BATF (Basic leucine zipper transcriptional factor ATF-like) in Homo sapiens

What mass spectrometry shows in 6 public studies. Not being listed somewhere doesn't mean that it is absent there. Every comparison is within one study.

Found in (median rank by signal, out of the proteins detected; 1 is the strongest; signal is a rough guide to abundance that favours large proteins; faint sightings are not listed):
- T2 cells [#2800 of 4700 (1 study)]
- lymphoma cell lines [#5200 of 9100 (1 study)]
- RC-K8 cells [#4900 of 7800 (1 study)]

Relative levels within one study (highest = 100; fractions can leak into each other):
- COG-LL-356h cells 100, ALL-SIL cells 61, CCRF-SB cells 46, TALL-104 cells 38, down to HAL-01 cells 6

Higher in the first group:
- stimulation (anti-CD3/CD28, IL-12, IL-18, 18 h) vs IL-2 only, in IL-2 expanded human MAIT cells isolated from blood and cultured: 2.8x (n=4)

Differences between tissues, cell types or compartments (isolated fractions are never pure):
- nucleus vs cytosol, resting cells, in Homo sapiens CD4+ T cells: 2.6x higher (n=3)